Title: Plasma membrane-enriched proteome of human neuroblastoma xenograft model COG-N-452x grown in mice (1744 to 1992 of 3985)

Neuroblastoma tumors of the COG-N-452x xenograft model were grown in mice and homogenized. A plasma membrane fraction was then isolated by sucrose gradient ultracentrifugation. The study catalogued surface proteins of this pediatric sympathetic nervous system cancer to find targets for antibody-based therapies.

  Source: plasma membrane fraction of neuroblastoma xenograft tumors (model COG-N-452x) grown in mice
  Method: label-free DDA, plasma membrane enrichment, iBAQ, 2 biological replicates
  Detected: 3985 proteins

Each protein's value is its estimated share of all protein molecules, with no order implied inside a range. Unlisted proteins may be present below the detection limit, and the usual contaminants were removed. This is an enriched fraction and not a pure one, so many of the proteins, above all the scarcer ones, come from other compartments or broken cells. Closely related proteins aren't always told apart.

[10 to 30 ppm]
gene_name	protein
AAAS	Aladin
AARSD1	Alanyl-tRNA editing protein Aarsd1
ACAD9	Complex I assembly factor ACAD9, mitochondrial
ACSL1	Long-chain-fatty-acid--CoA ligase 1
ADCY6	Adenylate cyclase type 6
ADD2	Beta-adducin
AGPAT5	1-acyl-sn-glycerol-3-phosphate acyltransferase epsilon
ALG3	Dol-P-Man:Man(5)GlcNAc(2)-PP-Dol alpha-1,3-mannosyltransferase
ANP32B	Acidic leucine-rich nuclear phosphoprotein 32 family member B
AP2A1	AP-2 complex subunit alpha-1
API5	Apoptosis inhibitor 5
APLP2	Amyloid beta precursor like protein 2
ARL2	ADP-ribosylation factor-like protein 2
ARMC6	Armadillo repeat-containing protein 6
ASAH1	Acid ceramidase
ASPH	Aspartyl/asparaginyl beta-hydroxylase
ASRGL1	Isoaspartyl peptidase/L-asparaginase
ASTN2	Astrotactin-2
B2M	Beta-2-microglobulin
B3GALNT1	UDP-GalNAc:beta-1,3-N-acetylgalactosaminyltransferase 1
BAG6	Large proline-rich protein BAG6
BLVRA	Biliverdin reductase A
BZW2	eIF5-mimic protein 1
CAMKV	CaM kinase-like vesicle-associated protein
CAPN2	Calpain-2 catalytic subunit
CAT	Catalase
CBS	Cystathionine beta-synthase
CCDC28B	Coiled-coil domain-containing protein 28B
CD44	CD44 antigen
CD99L2	CD99 antigen-like protein 2
CDH11	Cadherin-11
CDKAL1	Threonylcarbamoyladenosine tRNA methylthiotransferase
CHCHD4	Mitochondrial intermembrane space import and assembly protein 40
CHRM2	Muscarinic acetylcholine receptor M2
CKM	Creatine kinase M-type
CLMP	CXADR-like membrane protein
CMTM3	CKLF-like MARVEL transmembrane domain-containing protein 3
COPG1	Coatomer subunit gamma-1
COPG2	Coatomer subunit gamma-2
CORO1A	Coronin-1A
CPPED1	Serine/threonine-protein phosphatase CPPED1
CRABP1	Cellular retinoic acid-binding protein 1
CRELD1	Protein disulfide isomerase CRELD1
CSRP1	Cysteine and glycine-rich protein 1
CTPS1	CTP synthase 1
DBNL	Drebrin-like protein
DCLK1	Serine/threonine-protein kinase DCLK1
DCTN1	Dynactin subunit 1
DCUN1D3	DCN1-like protein 3
DDT/DDTL	D-dopachrome decarboxylase
DEGS1	Sphingolipid delta(4)-desaturase DES1
DENR	Density-regulated protein
DES	Desmin
DGKE	Diacylglycerol kinase epsilon
DHX15	ATP-dependent RNA helicase DHX15
DMAC1	Distal membrane-arm assembly complex protein 1
DNAJC3	DnaJ homolog subfamily C member 3
DNM1	Dynamin-1
DPP3	Dipeptidyl peptidase 3
DTD1	D-aminoacyl-tRNA deacylase 1
DYSF	Dysferlin
EBAG9	Receptor-binding cancer antigen expressed on SiSo cells
EIF2B1	Translation initiation factor eIF2B subunit alpha
EIF3C/EIF3CL	Eukaryotic translation initiation factor 3 subunit C
EIF3H	Eukaryotic translation initiation factor 3 subunit H
EIF3L	Eukaryotic translation initiation factor 3 subunit L
EIF4A3	Eukaryotic initiation factor 4A-III
EIF4G1	Eukaryotic translation initiation factor 4 gamma 1
EPM2AIP1	EPM2A-interacting protein 1
ERH	Enhancer of rudimentary homolog
ERLEC1	Endoplasmic reticulum lectin 1
ERLIN1	Erlin-1
ETF1	Eukaryotic peptide chain release factor subunit 1
ETFB	Electron transfer flavoprotein subunit beta
EXOSC6	Exosome complex component MTR3
FADD	FAS-associated death domain protein
FAM136A	Protein FAM136A
FAM171A2	Protein FAM171A2
FAM8A1	Protein FAM8A1
FBLN1	Fibulin-1
FKBP5	Peptidyl-prolyl cis-trans isomerase FKBP5
FNDC3A	Fibronectin type-III domain-containing protein 3A
FSD1	Fibronectin type III and SPRY domain-containing protein 1
FUT8	Alpha-(1,6)-fucosyltransferase
GABRB3	Gamma-aminobutyric acid receptor subunit beta-3
GCN1	Stalled ribosome sensor GCN1
GGH	Gamma-glutamyl hydrolase
GIT2	ARF GTPase-activating protein GIT2
GLB1	Beta-galactosidase
GLB1L2	Beta-galactosidase-1-like protein 2
GLRX	Glutaredoxin-1
GOLGA5	Golgin subfamily A member 5
GOT2	Aspartate aminotransferase, mitochondrial
GRAMD4	GRAM domain-containing protein 4
GSTM3	Glutathione S-transferase Mu 3
HADHB	Trifunctional enzyme subunit beta, mitochondrial
HNRNPAB	Heterogeneous nuclear ribonucleoprotein A/B
HNRNPLL	Heterogeneous nuclear ribonucleoprotein L-like
HUWE1	E3 ubiquitin-protein ligase HUWE1
IKBIP	Inhibitor of nuclear factor kappa-B kinase-interacting protein
ILK	Scaffold protein ILK
IST1	IST1 homolog
ITPA	Inosine triphosphate pyrophosphatase
KLC4	Kinesin light chain 4
LEPROTL1	Leptin receptor overlapping transcript-like 1
LHFPL2	LHFPL tetraspan subfamily member 2 protein
LIMS1	LIM and senescent cell antigen-like-containing domain protein 1
LNPEP	Leucyl-cystinyl aminopeptidase
LPCAT3	Lysophospholipid acyltransferase 5
LPIN1	Phosphatidate phosphatase LPIN1
LRRC40	Leucine-rich repeat-containing protein 40
LRRC8C	Volume-regulated anion channel subunit LRRC8C
LSS	Lanosterol synthase
MAD2L1	Mitotic spindle assembly checkpoint protein MAD2A
MAP2K1	Dual specificity mitogen-activated protein kinase kinase 1
MAP4	Microtubule-associated protein 4
MBP	Myelin basic protein
MEAK7	MTOR-associated protein MEAK7
MFSD5	Molybdate-anion transporter
MGAT5	Alpha-1,6-mannosylglycoprotein 6-beta-N-acetylglucosaminyltransferase A
MMP15	Matrix metalloproteinase-15
MRPL23	Large ribosomal subunit protein uL23m
MRPL41	Large ribosomal subunit protein mL41
MRPL49	Large ribosomal subunit protein mL49
MYL1	Myosin light chain 1/3, skeletal muscle isoform
MYO1C	Unconventional myosin-Ic
NAGK	N-acetyl-D-glucosamine kinase
NAPG	Gamma-soluble NSF attachment protein
NBAS	NBAS subunit of NRZ tethering complex
NCR3LG1	Natural cytotoxicity triggering receptor 3 ligand 1
NDRG2	Protein NDRG2
NDUFB5	NADH dehydrogenase [ubiquinone] 1 beta subcomplex subunit 5, mitochondrial
NELFCD	Negative elongation factor C/D
NFXL1	NF-X1-type zinc finger protein NFXL1
NIPA1	Magnesium transporter NIPA1
NOP56	Nucleolar protein 56
NUDCD2	NudC domain-containing protein 2
NUDT11	Diphosphoinositol polyphosphate phosphohydrolase 3-beta
NUTF2	Nuclear transport factor 2
PABPC1	Polyadenylate-binding protein 1
PALS2	Protein PALS2
PCDHB2	Protocadherin beta-2
PDCD10	Programmed cell death protein 10
PDHA1	Pyruvate dehydrogenase E1 component subunit alpha, somatic form, mitochondrial
PI4K2A	Phosphatidylinositol 4-kinase type 2-alpha
PIN4	Peptidyl-prolyl cis-trans isomerase NIMA-interacting 4
PKP4	Plakophilin-4
PLEKHA6	Pleckstrin homology domain-containing family A member 6
PLOD1	Procollagen-lysine,2-oxoglutarate 5-dioxygenase 1
PLOD3	Multifunctional procollagen lysine hydroxylase and glycosyltransferase LH3
PLPP6	Polyisoprenoid diphosphate/phosphate phosphohydrolase PLPP6
PMVK	Phosphomevalonate kinase
POGLUT2	Protein O-glucosyltransferase 2
POMK	Protein O-mannose kinase
PPP1CA	Serine/threonine-protein phosphatase PP1-alpha catalytic subunit
PPT1	Palmitoyl-protein thioesterase 1
PRCP	Lysosomal Pro-X carboxypeptidase
PRKAR2A	cAMP-dependent protein kinase type II-alpha regulatory subunit
PRKAR2B	cAMP-dependent protein kinase type II-beta regulatory subunit
PRKRA	Interferon-inducible double-stranded RNA-dependent protein kinase activator A
PSEN2	Presenilin-2
PSMD8	26S proteasome non-ATPase regulatory subunit 8
PSPC1	Paraspeckle component 1
PTDSS1	Phosphatidylserine synthase 1
PTPRS	Receptor-type tyrosine-protein phosphatase S
PUF60	Poly(U)-binding-splicing factor PUF60
PVR	Poliovirus receptor
QARS1	Glutamine--tRNA ligase
RAB23	Ras-related protein Rab-23
RAB30	Ras-related protein Rab-30
RAB4B	Ras-related protein Rab-4B
RAVER1	Ribonucleoprotein PTB-binding 1
RBM3	RNA-binding protein 3
RBM39	RNA-binding protein 39
RCE1	CAAX prenyl protease 2
RDH14	Retinol dehydrogenase 14
RFC2	Replication factor C subunit 2
RFC3	Replication factor C subunit 3
RHOT2	Mitochondrial Rho GTPase 2
RNF170	E3 ubiquitin-protein ligase RNF170
RNF5	E3 ubiquitin-protein ligase RNF5
RNF7	RING-box protein 2
RPE	Ribulose-phosphate 3-epimerase
RSU1	Ras suppressor protein 1
SAR1A	Small COPII coat GTPase SAR1A
SCD	Stearoyl-CoA desaturase
SCPEP1	Retinoid-inducible serine carboxypeptidase
SELENOS	Selenoprotein S
SEPTIN6	Septin-6
SGTA	Small glutamine-rich tetratricopeptide repeat-containing protein alpha
SH3GLB1	Endophilin-B1
SLC19A1	Reduced folate transporter
SLC25A10	Mitochondrial dicarboxylate carrier
SLC29A4	Equilibrative nucleoside transporter 4
SLC30A6	Zinc transporter 6
SLC38A9	Neutral amino acid transporter 9
SLC39A3	Zinc transporter ZIP3
SLC39A6	Zinc transporter ZIP6
SLCO3A1	Solute carrier organic anion transporter family member 3A1
SLITRK6	SLIT and NTRK-like protein 6
SNAP23	Synaptosomal-associated protein 23
SNRNP200	U5 small nuclear ribonucleoprotein 200 kDa helicase
SNRPF	Small nuclear ribonucleoprotein F
SNX5	Sorting nexin-5
SPTBN2	Spectrin beta chain, non-erythrocytic 2
SRSF1	Serine/arginine-rich splicing factor 1
SRSF2/SRSF8	Serine/arginine-rich splicing factor 2
SSRP1	FACT complex subunit SSRP1
STEAP3	Metalloreductase STEAP3
STK24	Serine/threonine-protein kinase 24
STRN4	Striatin-4
STX18	Syntaxin-18
STXBP4	Syntaxin-binding protein 4
SUB1	Activated RNA polymerase II transcriptional coactivator p15
SUCLG1	Succinate--CoA ligase [ADP/GDP-forming] subunit alpha, mitochondrial
SUMO1	Small ubiquitin-related modifier 1
SV2A	Synaptic vesicle glycoprotein 2A
TIMM29	Mitochondrial import inner membrane translocase subunit Tim29
TIMM44	Mitochondrial import inner membrane translocase subunit TIM44
TIMM8B	Mitochondrial import inner membrane translocase subunit Tim8 B
TIPRL	TIP41-like protein
TM2D3	TM2 domain-containing protein 3
TMCO1	Calcium load-activated calcium channel
TMEM120B	Transmembrane protein 120B
TMEM126A	Transmembrane protein 126A
TMEM41A	Transmembrane protein 41A
TMEM70	Transmembrane protein 70, mitochondrial
TMX2	Thioredoxin-related transmembrane protein 2
TRAM1L1	Translocating chain-associated membrane protein 1-like 1
TRAPPC6B	Trafficking protein particle complex subunit 6B
TSNAX	Translin-associated protein X
TSPAN9	Tetraspanin-9
TSPYL5	Testis-specific Y-encoded-like protein 5
TXNDC17	Thioredoxin domain-containing protein 17
TXNRD1	Thioredoxin reductase 1, cytoplasmic
UBA3	NEDD8-activating enzyme E1 catalytic subunit
UBE2E3	Ubiquitin-conjugating enzyme E2 E3
UBE2V2	Ubiquitin-conjugating enzyme E2 variant 2
UBTF	Nucleolar transcription factor 1
UNC5C	Netrin receptor UNC5C
UNC93B1	Protein unc-93 homolog B1
VAT1L	Synaptic vesicle membrane protein VAT-1 homolog-like
VPS25	Vacuolar protein-sorting-associated protein 25
VPS37C	Vacuolar protein sorting-associated protein 37C
WDR82	WD repeat-containing protein 82
XKR7	XK-related protein 7
XPNPEP1	Xaa-Pro aminopeptidase 1
YIF1A	Protein YIF1A
ZNF207	BUB3-interacting and GLEBS motif-containing protein ZNF207